Proteome of the rat heart primordium at embryonic day 10 before heartbeat onset [1-300 of 7205]

Heart primordia (cardiac crescent) were dissected from Wistar rat embryos at embryonic day 10.0, the day the first heartbeat occurs. Embryos whose primordium still had a flat centre were classed as not yet beating, based on morphology rather than on watching for beats. Each sample pooled primordia from several embryos.

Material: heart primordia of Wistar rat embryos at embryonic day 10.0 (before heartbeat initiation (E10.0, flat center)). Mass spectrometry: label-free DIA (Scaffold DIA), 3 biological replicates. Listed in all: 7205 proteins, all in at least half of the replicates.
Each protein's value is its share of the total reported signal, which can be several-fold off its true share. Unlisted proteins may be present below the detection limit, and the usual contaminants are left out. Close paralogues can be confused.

Hemoglobin subunit alpha-1/2 (Hba1) [P01946]; 85000 ppm
Hemoglobin subunit beta-1 (Hbb) [P02091]; 56000 ppm
Histone H4 (H4c2) [P62804]; 22000 ppm
Heat shock protein HSP 90-beta (Hsp90ab1) [P34058]; 22000 ppm
Histone H3.3 (H3-3b) [P84245]; 18000 ppm
Albumin (Alb) [P02770]; 13000 ppm
Actin, cytoplasmic 1 (Actb) [P60711]; 12000 ppm
L-lactate dehydrogenase A chain (Ldha) [P04642]; 8600 ppm
Hemoglobin subunit beta-2 (P11517); 8400 ppm
Elongation factor 2 (Eef2) [P05197]; 8100 ppm
Histone H2B type 1 (Q00715); 7600 ppm
Actin, beta-like 2 (Actbl2) [D3ZRN3]; 7600 ppm
Peptidyl-prolyl cis-trans isomerase A (Ppia) [P10111]; 7400 ppm
Heat shock protein HSP 90-alpha (Hsp90aa1) [P82995]; 6900 ppm
Heterogeneous nuclear ribonucleoproteins A2/B1 (Hnrnpa2b1) [A7VJC2]; 5800 ppm
Small ribosomal subunit protein uS3 (Rps3) [P62909]; 5400 ppm
Elongation factor 1-alpha 1 (Eef1a1) [P62630]; 5400 ppm
Small ribosomal subunit protein RACK1 (Rack1) [P63245]; 4800 ppm
ATP synthase F(1) complex catalytic subunit beta, mitochondrial (Atp5f1b) [P10719]; 4400 ppm
Filamin A (Flna) [C0JPT7]; 4400 ppm
GTP-binding nuclear protein Ran (Ran) [P62828]; 4400 ppm
Complement C3 (C3) [P01026]; 4400 ppm
CCT-theta (Cct8) [D4ACB8]; 4200 ppm
Histone H1.4 (H1-4) [P15865]; 4100 ppm
Heterogeneous nuclear ribonucleoprotein K (Hnrnpk) [P61980]; 4100 ppm
Endoplasmin (Hsp90b1) [Q66HD0]; 3800 ppm
Heat shock cognate 71 kDa protein (Hspa8) [P63018]; 3800 ppm
Nuclear autoantigenic sperm protein (Nasp) [Q66HD3]; 3700 ppm
Small ribosomal subunit protein eS8 (Rps8) [P62243]; 3500 ppm
Endoplasmic reticulum chaperone BiP (Hspa5) [P06761]; 3500 ppm
Transitional endoplasmic reticulum ATPase (Vcp) [P46462]; 3500 ppm
Protein disulfide-isomerase A3 (Pdia3) [P11598]; 3500 ppm
RNA helicase (Eif4a1) [Q6P3V8]; 3400 ppm
Large ribosomal subunit protein uL30 (Rpl7) [P05426]; 3400 ppm
Large ribosomal subunit protein eL6 (Rpl6) [P21533]; 3300 ppm
Peroxiredoxin-1 (Prdx1) [Q63716]; 3300 ppm
Large ribosomal subunit protein uL4 (Rpl4) [P50878]; 3100 ppm
Small ribosomal subunit protein eS25 (Rps25) [P62853]; 3100 ppm
Small ribosomal subunit protein uS11 (Rps14) [P13471]; 3000 ppm
Large ribosomal subunit protein P2 (Rplp2) [P02401]; 3000 ppm
10 kDa heat shock protein, mitochondrial (Hspe1) [P26772]; 3000 ppm
Heterogeneous nuclear ribonucleoprotein M (Hnrnpm) [Q62826]; 2900 ppm
Large ribosomal subunit protein eL18 (Rpl18) [P12001]; 2800 ppm
ATP synthase F(1) complex subunit alpha, mitochondrial (Atp5f1a) [P15999]; 2800 ppm
Small ribosomal subunit protein uS13 (Rps18) [P62271]; 2700 ppm
Histone H1.5 (H1-5) [D3ZBN0]; 2600 ppm
Fibronectin (Fn1) [P04937]; 2600 ppm
Small ribosomal subunit protein uS4 (Rps9) [P29314]; 2500 ppm
Heterogeneous nuclear ribonucleoprotein A1 (Hnrnpa1) [P04256]; 2500 ppm
14-3-3 protein epsilon (Ywhae) [P62260]; 2500 ppm
T-complex protein 1 subunit alpha (Tcp1) [P28480]; 2500 ppm
Large ribosomal subunit protein eL13 (Rpl13) [P41123]; 2500 ppm
Large ribosomal subunit protein uL13 (Rpl13a) [P35427]; 2400 ppm
Nucleolin (Ncl) [P13383]; 2400 ppm
60S ribosomal protein L7a (LOC134486107) [D3ZJH5]; 2400 ppm
Stress-induced-phosphoprotein 1 (Stip1) [O35814]; 2300 ppm
Heterogeneous nuclear ribonucleoprotein U (Hnrnpu) [Q6IMY8]; 2300 ppm
14-3-3 protein zeta/delta (Ywhaz) [P63102]; 2300 ppm
T-complex protein 1 subunit gamma (Cct3) [Q6P502]; 2300 ppm
Insulin-like growth factor 2 mRNA-binding protein 1 (Igf2bp1) [Q8CGX0]; 2200 ppm
Fatty acid synthase (Fasn) [P12785]; 2200 ppm
Peptidyl-prolyl cis-trans isomerase FKBP4 (Fkbp4) [Q9QVC8]; 2200 ppm
Large ribosomal subunit protein eL27 (Rpl27) [P61354]; 2200 ppm
Heat shock 70 kDa protein 4 (Hspa4) [O88600]; 2200 ppm
Serotransferrin (Tf) [P12346]; 2100 ppm
Alpha-enolase (Eno1) [P04764]; 2100 ppm
Polyadenylate-binding protein 1 (Pabpc1) [Q9EPH8]; 2000 ppm
Large ribosomal subunit protein uL10 (Rplp0) [P19945]; 2000 ppm
Eukaryotic translation initiation factor 3 subunit A (Eif3a) [Q1JU68]; 2000 ppm
60 kDa heat shock protein, mitochondrial (Hspd1) [P63039]; 1900 ppm
T-complex protein 1 subunit beta (Cct2) [Q5XIM9]; 1900 ppm
Myosin-9 (Myh9) [Q62812]; 1900 ppm
Large ribosomal subunit protein uL18 (Rpl5) [P09895]; 1900 ppm
Small ribosomal subunit protein uS9 (Rps16) [P62250]; 1800 ppm
Nascent polypeptide-associated complex subunit alpha (Naca) [M0R9L0]; 1800 ppm
DEAD box protein 5 (Ddx5) [Q6AYI1]; 1700 ppm
Serine/arginine-rich splicing factor 1 (Srsf1) [D4A9L2]; 1700 ppm
T-complex protein 1 subunit delta (Cct4) [Q7TPB1]; 1700 ppm
Lamin-B1 (Lmnb1) [P70615]; 1700 ppm
Peptidyl-prolyl cis-trans isomerase B (Ppib) [P24368]; 1700 ppm
Small ribosomal subunit protein eS19 (Rps19) [P17074]; 1600 ppm
T-complex protein 1 subunit eta (Cct7) [D4AC23]; 1600 ppm
Hsc70-interacting protein (St13) [P50503]; 1600 ppm
Tubulin beta-5 chain (Tubb5) [P69897]; 1500 ppm
Elongation factor 1-delta (Eef1d) [Q68FR9]; 1500 ppm
Large ribosomal subunit protein uL22 (Rpl17) [P24049]; 1500 ppm
Heterogeneous nuclear ribonucleoprotein A/B (Hnrnpab) [Q9QX81]; 1500 ppm
Heterogeneous nuclear ribonucleoprotein D0 (Hnrnpd) [Q9JJ54]; 1500 ppm
Malate dehydrogenase, mitochondrial (Mdh2) [P04636]; 1500 ppm
KOW domain-containing protein (Rpl26-ps2) [D4A1Z2]; 1500 ppm
Carbonic anhydrase 2 (Ca2) [P27139]; 1500 ppm
Bifunctional phosphoribosylaminoimidazole carboxylase/phosphoribosylaminoimidazole succinocarboxamide synthetase (Paics) [P51583]; 1500 ppm
Cytoplasmic dynein 1 heavy chain 1 (Dync1h1) [P38650]; 1500 ppm
Small ribosomal subunit protein uS2 (Rpsa) [P38983]; 1500 ppm
Elongation factor 1-gamma (Eef1g) [Q68FR6]; 1400 ppm
Small ribosomal subunit protein eS1 (Rps3a) [P49242]; 1400 ppm
Heterogeneous nuclear ribonucleoprotein C (Hnrnpc) [G3V9R8]; 1400 ppm
Keratin, type II cytoskeletal 8 (Krt8) [Q10758]; 1400 ppm
Protein disulfide-isomerase A4 (Pdia4) [P38659]; 1400 ppm
Clathrin heavy chain 1 (Cltc) [P11442]; 1400 ppm
Chaperonin containing Tcp1, subunit 6A (Zeta 1) (Cct6a) [Q3MHS9]; 1400 ppm
Spectrin alpha chain, non-erythrocytic 1 (Sptan1) [P16086]; 1400 ppm
Eukaryotic translation initiation factor 5A-1 (Eif5a) [Q3T1J1]; 1400 ppm
Adenosylhomocysteinase (Ahcy) [P10760]; 1300 ppm
DNA topoisomerase 2-alpha (Top2a) [P41516]; 1300 ppm
Large ribosomal subunit protein eL24 (Rpl24) [P83732]; 1300 ppm
Small ribosomal subunit protein uS15 (Rps13) [P62278]; 1300 ppm
Nucleolar RNA helicase 2 (Ddx21) [Q3B8Q1]; 1300 ppm
Small ribosomal subunit protein eS6 (Rps6) [P62755]; 1300 ppm
Stress-70 protein, mitochondrial (Hspa9) [P48721]; 1300 ppm
RuvB-like helicase (Ruvbl2) [G3V8T5]; 1300 ppm
Splicing factor proline and glutamine-rich (Sfpq) [A0A0G2K8K0]; 1300 ppm
Transcription intermediary factor 1-beta (Trim28) [O08629]; 1300 ppm
T-complex protein 1 subunit epsilon (Cct5) [Q68FQ0]; 1300 ppm
Far upstream element-binding protein 2 (Khsrp) [Q99PF5]; 1300 ppm
Peptidyl-prolyl cis-trans isomerase D (Ppid) [Q6DGG0]; 1300 ppm
Myristoylated alanine-rich C-kinase substrate (Marcks) [P30009]; 1200 ppm
Superoxide dismutase [Cu-Zn] (Sod1) [P07632]; 1200 ppm
Histone H2A.Z (H2az1) [P0C0S7]; 1200 ppm
Protein disulfide-isomerase A6 (Pdia6) [Q63081]; 1200 ppm
Large ribosomal subunit protein eL15 (Rpl15) [P61314]; 1200 ppm
Vimentin (Vim) [P31000]; 1200 ppm
Profilin-1 (Pfn1) [P62963]; 1200 ppm
Far upstream element-binding protein 1 (Fubp1) [Q32PX7]; 1200 ppm
Staphylococcal nuclease domain-containing protein 1 (Snd1) [Q66X93]; 1200 ppm
Small ribosomal subunit protein eS10 (Rps10) [P63326]; 1100 ppm
Myosin-10 (Myh10) [Q9JLT0]; 1100 ppm
Aspartate aminotransferase, mitochondrial (Got2) [P00507]; 1100 ppm
Chromobox 3 (Cbx3) [Q5RJK5]; 1100 ppm
Regulator of chromosome condensation 2 (Rcc2) [F1LVV4]; 1100 ppm
Phosphoglycerate mutase 1 (Pgam1) [P25113]; 1100 ppm
Protein disulfide-isomerase (P4hb) [P04785]; 1100 ppm
U5 small nuclear ribonucleoprotein 200 kDa helicase (Snrnp200) [F1LNJ2]; 1100 ppm
Eukaryotic translation initiation factor 2 subunit 1 (Eif2s1) [P68101]; 1100 ppm
Keratin, type I cytoskeletal 18 (Krt18) [Q5BJY9]; 1100 ppm
DNA replication licensing factor MCM2 (Mcm2) [D3ZP96]; 1100 ppm
Stathmin (Stmn1) [P13668]; 1100 ppm
Myb-binding protein 1A (Mybbp1a) [O35821]; 1100 ppm
Small ribosomal subunit protein uS5 (Rps2) [P27952]; 1100 ppm
DNA damage-binding protein 1 (Ddb1) [Q9ESW0]; 1100 ppm
Non-selective voltage-gated ion channel VDAC1 (Vdac1) [Q9Z2L0]; 1100 ppm
Proliferation-associated protein 2G4 (Pa2g4) [Q6AYD3]; 1000 ppm
Cofilin-1 (Cfl1) [P45592]; 1000 ppm
High mobility group protein B2 (Hmgb2) [P52925]; 1000 ppm
DNA replication licensing factor MCM7 (Mcm7) [Q6AYN8]; 1000 ppm
Inosine-5'-monophosphate dehydrogenase 2 (Impdh2) [E9PU28]; 1000 ppm
Peroxiredoxin-2 (Prdx2) [P35704]; 1000 ppm
Ubiquitin-like modifier-activating enzyme 1 (Uba1) [Q5U300]; 1000 ppm
Bifunctional purine biosynthesis protein ATIC (Atic) [O35567]; 1000 ppm
Small ribosomal subunit protein uS8 (Rps15a) [P62246]; 1000 ppm
Cullin-associated NEDD8-dissociated protein 1 (Cand1) [P97536]; 1000 ppm
Aspartate--tRNA ligase, cytoplasmic (Dars1) [P15178]; 1000 ppm
RAN-binding protein 1 (Ranbp1) [D4A2G9]; 1000 ppm
Nuclear migration protein nudC (Nudc) [Q63525]; 1000 ppm
Dolichyl-diphosphooligosaccharide--protein glycosyltransferase subunit 1 (Rpn1) [P07153]; 980 ppm
Prohibitin 1 (Phb1) [P67779]; 970 ppm
Proliferating cell nuclear antigen (Pcna) [P04961]; 960 ppm
Ubiquitin-ribosomal protein eS31 fusion protein (Rps27a) [P62982]; 950 ppm
Splicing factor 3b, subunit 3 (Sf3b3) [E9PT66]; 940 ppm
Peroxiredoxin-4 (Prdx4) [Q9Z0V5]; 930 ppm
High mobility group protein B1 (Hmgb1) [P63159]; 930 ppm
Peptidylprolyl isomerase (Fkbp3) [G3V6L9]; 920 ppm
Serpin H1 (Serpinh1) [P29457]; 920 ppm
Calreticulin (Calr) [P18418]; 920 ppm
Heterogeneous nuclear ribonucleoprotein L (Hnrnpl) [F1LQ48]; 910 ppm
Rab GDP dissociation inhibitor beta (Gdi2) [P50399]; 900 ppm
Small ribosomal subunit protein uS17 (Rps11) [P62282]; 900 ppm
Tropomyosin alpha-3 chain (Tpm3) [Q63610]; 900 ppm
DEAH box protein 9 (Dhx9) [D4A9D6]; 890 ppm
Small ribosomal subunit protein eS28 (Rps28) [P62859]; 890 ppm
Eukaryotic translation initiation factor 3 subunit B (Eif3b) [Q4G061]; 890 ppm
Solute carrier family 25 member 3 (Slc25a3) [P16036]; 890 ppm
Phosphoserine aminotransferase (Psat1) [A0A0G2K931]; 880 ppm
Non-POU domain-containing octamer-binding protein (Nono) [Q5FVM4]; 870 ppm
Large ribosomal subunit protein eL38 (Rpl38) [P63174]; 860 ppm
Eukaryotic translation initiation factor 3 subunit C (Eif3c) [B5DFC8]; 860 ppm
Histone H1.1 (H1-1) [D4A3K5]; 860 ppm
Lin-28 homolog A (Lin28a) [D3ZZA6]; 850 ppm
Caprin-1 (Caprin1) [Q5M9G3]; 840 ppm
Large ribosomal subunit protein uL29 (Rpl35) [P17078]; 840 ppm
Inter alpha-trypsin inhibitor, heavy chain 4 (Itih4) [Q5EBC0]; 840 ppm
Alpha-actinin-4 (Actn4) [Q9QXQ0]; 840 ppm
Matrin-3 (Matr3) [P43244]; 830 ppm
Vinculin (Vcl) [P85972]; 830 ppm
Large ribosomal subunit protein uL15 (Rpl27a) [P18445]; 820 ppm
G3BP stress granule assembly factor 1 (G3bp1) [D3ZYS7]; 820 ppm
Splicing factor 3b, subunit 1 (Sf3b1) [G3V7T6]; 820 ppm
Insulin-like growth factor 2 receptor (Igf2r) [G3V824]; 820 ppm
Carbonic anhydrase 1 (Ca1) [B0BNN3]; 820 ppm
D-3-phosphoglycerate dehydrogenase (Phgdh) [O08651]; 810 ppm
ADP/ATP translocase 2 (Slc25a5) [Q09073]; 810 ppm
Fascin (Fscn1) [P85845]; 810 ppm
Nucleoside diphosphate kinase B (Nme2) [P19804]; 810 ppm
Glutamyl-tRNA synthetase (Eprs) [A0A0G2JZI2]; 800 ppm
Pre-mRNA processing factor 8, isoform CRA_a (Prpf8) [G3V6H2]; 800 ppm
Thioredoxin (Txn) [P11232]; 800 ppm
FACT complex subunit (Supt16h) [D4A4J0]; 790 ppm
RNA helicase (Ddx17) [A0A096MIX2]; 790 ppm
60S ribosomal protein L36 (Rpl36l3) [D3ZZ95]; 790 ppm
Heat shock protein 75 kDa, mitochondrial (Trap1) [Q5XHZ0]; 790 ppm
Prohibitin-2 (Phb2) [Q5XIH7]; 780 ppm
Aspartate carbamoyltransferase (Cad) [D4A8A0]; 780 ppm
116 kDa U5 small nuclear ribonucleoprotein component (Eftud2) [F1LM66]; 770 ppm
Spectrin beta chain (Sptbn1) [A0A0G2K8W9]; 770 ppm
Large ribosomal subunit protein eL32 (Rpl32) [P62912]; 770 ppm
Peroxiredoxin-6 (Prdx6) [O35244]; 770 ppm
Leucine-rich PPR motif-containing protein, mitochondrial (Lrpprc) [Q5SGE0]; 760 ppm
Nucleoprotein TPR (Tpr) [F1MA98]; 760 ppm
Acidic leucine-rich nuclear phosphoprotein 32 family member B (Anp32b) [Q9EST6]; 760 ppm
Serine hydroxymethyltransferase (Shmt2) [Q5U3Z7]; 750 ppm
60S ribosomal protein L30 (LOC108351936) [A0A0G2K5E6]; 750 ppm
E2 ubiquitin-conjugating enzyme (Ube2k) [D3ZXS8]; 750 ppm
Chromosome segregation 1-like protein (Cse1l) [D3ZPR0]; 750 ppm
Importin subunit beta-1 (Kpnb1) [P52296]; 740 ppm
Solute carrier family 2, facilitated glucose transporter member 1 (Slc2a1) [P11167]; 740 ppm
Small ribosomal subunit protein uS12 (Rps23) [P62268]; 730 ppm
Glyceraldehyde-3-phosphate dehydrogenase (Gapdh) [E9PTV9]; 730 ppm
ADP/ATP translocase 1 (Slc25a4) [Q05962]; 730 ppm
Eukaryotic translation initiation factor 4 gamma, 1 (Eif4g1) [D3ZU13]; 720 ppm
Vigilin (Hdlbp) [Q9Z1A6]; 720 ppm
Band 3 anion transport protein (Slc4a1) [P23562]; 720 ppm
DNA replication licensing factor MCM5 (Mcm5) [A0A0G2JY07]; 720 ppm
Coatomer subunit alpha (Copa) [G3V6T1]; 720 ppm
Isoleucyl-tRNA synthetase (Iars) [F1LS86]; 710 ppm
RCG61762, isoform CRA_d (Srsf7) [D4A720]; 710 ppm
Small ribosomal subunit protein eS7 (Rps7) [P62083]; 710 ppm
Poly [ADP-ribose] polymerase 1 (Parp1) [P27008]; 710 ppm
rRNA 2'-O-methyltransferase fibrillarin (Fbl) [P22509]; 700 ppm
Eukaryotic translation initiation factor 2 subunit beta (Eif2s2) [Q6P685]; 700 ppm
26S proteasome regulatory subunit 7 (Psmc2) [Q63347]; 700 ppm
Large ribosomal subunit protein uL3 (Rpl3) [P21531]; 690 ppm
GCN1 activator of EIF2AK4 (Gcn1) [F1LRI5]; 690 ppm
Spermatogenesis-associated 5 (Spata5) [A0A0G2K0I1]; 690 ppm
DNA helicase (Chd4) [E9PU01]; 690 ppm
Splicing factor 3a, subunit 1 (Sf3a1) [D3ZQM0]; 690 ppm
Heat shock protein 105 kDa (Hsph1) [Q66HA8]; 680 ppm
Apolipoprotein A-I (Apoa1) [P04639]; 680 ppm
Thimet oligopeptidase (Thop1) [P24155]; 680 ppm
14-3-3 protein theta (Ywhaq) [P68255]; 680 ppm
RAB33B, member RAS oncogene family (Rab33b) [F1LW77]; 680 ppm
Small ribosomal subunit protein eS26 (Rps26) [P62856]; 680 ppm
Embigin (Emb) [O88775]; 670 ppm
Large ribosomal subunit protein eL20 (Rpl18a) [P62718]; 670 ppm
Ras-related protein Rab-15 (Rab15) [P35289]; 670 ppm
RAN-binding protein 2 (Ranbp2) [M0R3M4]; 670 ppm
Malate dehydrogenase, cytoplasmic (Mdh1) [O88989]; 660 ppm
IQ motif containing GTPase activating protein 1 (Predicted), isoform CRA_b (Iqgap1) [G3V7Q7]; 660 ppm
DNA replication licensing factor MCM3 (Mcm3) [D3ZFP4]; 660 ppm
Interleukin enhancer-binding factor 3 (Ilf3) [Q9JIL3]; 660 ppm
Tubulin-specific chaperone A (Tbca) [Q6PEC1]; 650 ppm
Small ribosomal subunit protein eS21 (Rps21) [P05765]; 650 ppm
Splicing factor 3b, subunit 2 (Sf3b2) [D3ZMS1]; 650 ppm
Glucose-6-phosphate isomerase (Gpi) [Q6P6V0]; 650 ppm
Rho GDP-dissociation inhibitor 1 (Arhgdia) [Q5XI73]; 640 ppm
DNA topoisomerase 1 (Top1) [Q9WUL0]; 640 ppm
26S proteasome non-ATPase regulatory subunit 2 (Psmd2) [Q4FZT9]; 640 ppm
Pre-mRNA-processing factor 19 (Prpf19) [Q9JMJ4]; 630 ppm
Proteasome subunit alpha type-6 (Psma6) [P60901]; 630 ppm
Eukaryotic translation initiation factor 3 subunit E (Eif3e) [Q641X8]; 630 ppm
General transcription factor II-I (Gtf2i) [Q5U2Y1]; 620 ppm
Small ribosomal subunit protein eS17 (Rps17) [P04644]; 620 ppm
Calnexin (Canx) [P35565]; 620 ppm
Destrin (Dstn) [Q7M0E3]; 620 ppm
C-1-tetrahydrofolate synthase, cytoplasmic (Mthfd1) [P27653]; 610 ppm
Ribosome-binding protein 1 (Rrbp1) [F1M853]; 610 ppm
Protein arginine N-methyltransferase 1 (Prmt1) [Q63009]; 610 ppm
TAR DNA-binding protein 43 (Tardbp) [I6L9G6]; 610 ppm
Cytochrome c oxidase subunit 4 isoform 1, mitochondrial (Cox4i1) [P10888]; 600 ppm
DNA replication licensing factor MCM4 (Mcm4) [G3V681]; 600 ppm
Arginine--tRNA ligase, cytoplasmic (Rars1) [P40329]; 600 ppm
Hypoxia up-regulated protein 1 (Hyou1) [Q63617]; 600 ppm
60S ribosomal protein L30 (LOC108352003) [M0R924]; 590 ppm
Trifunctional purine biosynthetic protein adenosine-3 (Gart) [G3V918]; 590 ppm
Non-selective voltage-gated ion channel VDAC2 (Vdac2) [P81155]; 590 ppm
Heterogeneous nuclear ribonucleoprotein F (Hnrnpf) [Q794E4]; 590 ppm
SERPINE1 mRNA-binding protein 1 (Serbp1) [Q6AXS5]; 590 ppm
NSFL1 cofactor p47 (Nsfl1c) [O35987]; 590 ppm
Ubiquitin-conjugating enzyme E2 N (Ube2n) [Q9EQX9]; 590 ppm
Inositol-3-phosphate synthase 1 (Isyna1) [Q6AYK3]; 590 ppm
AHNAK nucleoprotein (Ahnak) [A0A0G2JUA5]; 590 ppm
Serine/arginine repetitive matrix 2 (Srrm2) [A0A0G2K2M9]; 580 ppm
6-phosphogluconate dehydrogenase, decarboxylating (Pgd) [P85968]; 580 ppm
Leucine-rich repeat-containing protein 59 (Lrrc59) [Q5RJR8]; 580 ppm
Proteasome subunit beta type-1 (Psmb1) [P18421]; 580 ppm
Sodium/potassium-transporting ATPase subunit alpha-1 (Atp1a1) [P06685]; 580 ppm
Phosphoglycerate kinase 1 (Pgk1) [P16617]; 580 ppm
Eukaryotic translation initiation factor 3 subunit D (Eif3d) [Q6AYK8]; 580 ppm
Heterogeneous nuclear ribonucleoprotein A3 (Hnrnpa3) [Q6URK4]; 570 ppm
ELAV-like protein 1 (Elavl1) [B5DF91]; 570 ppm
26S proteasome regulatory subunit 8 (Psmc5) [P62198]; 570 ppm
Nucleolar protein 58 (Nop58) [Q9QZ86]; 570 ppm
S-adenosylmethionine synthase isoform type-2 (Mat2a) [P18298]; 560 ppm
Fatty acid-binding protein 5 (Fabp5) [P55053]; 560 ppm
Spectrin, alpha, erythrocytic 1 (Spta1) [D4A678]; 560 ppm
26S proteasome non-ATPase regulatory subunit 1 (Psmd1) [O88761]; 560 ppm
Small nuclear ribonucleoprotein Sm D2 (Snrpd2) [B5DES0]; 560 ppm
26S proteasome regulatory subunit 6A (Psmc3) [Q63569]; 560 ppm
RCG48334, isoform CRA_e (Rbm14) [M0R9Q1]; 550 ppm
Alpha-1-macroglobulin (A1m) [Q63041]; 550 ppm
Alpha globin (Hba-a3) [Q63910]; 550 ppm

The most abundant proteins include adult-type haemoglobin chains, albumin and complement C3, so blood or serum, possibly picked up during dissection from the uterus, contributes to this material. Otherwise the top is dominated by chaperones, histones, ribosomal proteins, translation factors and lactate dehydrogenase A, as expected for rapidly dividing embryonic tissue.